# mRpL35, Large ribosomal subunit protein bL35m in Drosophila melanogaster

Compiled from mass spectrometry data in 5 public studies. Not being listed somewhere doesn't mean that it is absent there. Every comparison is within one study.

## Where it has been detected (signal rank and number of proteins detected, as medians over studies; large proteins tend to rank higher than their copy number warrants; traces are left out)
• flight muscle — no. 1300 of 2200 (1 study)
• prepupa — no. 4100 of 6900 (1 study)
• testis — no. 3900 of 5700 (1 study)

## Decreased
• P. entomophila infection (16 h) vs uninfected [dissected guts of adult female Drosophila melanogaster]: 2.8× (n=5)

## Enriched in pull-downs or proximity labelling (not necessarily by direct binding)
• UV crosslinked vs non-crosslinked [oligo-dT polyA+ RNA pull-downs from Drosophila S2 cells]: 12× (n=3)